**Sus scrofa Serine/threonine-protein phosphatase 2A 56 kDa regulatory subunit (PPP2R5E)**

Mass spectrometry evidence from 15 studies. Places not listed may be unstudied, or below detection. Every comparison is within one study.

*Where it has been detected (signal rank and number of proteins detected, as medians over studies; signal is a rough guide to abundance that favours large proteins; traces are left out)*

caudate nucleus: rank 1200 of 5100 (1 study)
cerebral cortex: rank 1300 of 4600 (1 study)
lung: rank 1400 of 2800 (2 studies, 310 to 2500)
pituitary gland: rank 2200 of 6400 (1 study)
heart left ventricle: rank 2000 of 3500 (1 study)
pancreatic ductal organoids: rank 3000 of 8300 (1 study)
kidney: rank 1900 of 3300 (1 study)
skeletal muscle: rank 1900 of 3000 (1 study)
longissimus dorsi muscle: rank 2500 of 5100 (1 study)
proximal colon: rank 2200 of 3500 (1 study)
lung upper lobe: rank 2000 of 2900 (1 study)
lung lower lobe: rank 2100 of 3200 (1 study)
right ventricle: rank 2900 of 5000 (1 study)
anterior pituitary cells: rank 3500 of 6400 (1 study)
right atrium: rank 3200 of 5200 (1 study)
left ventricle: rank 3100 of 5000 (1 study)
pancreas: rank 3900 of 6500 (2 studies, 3600 to 4100)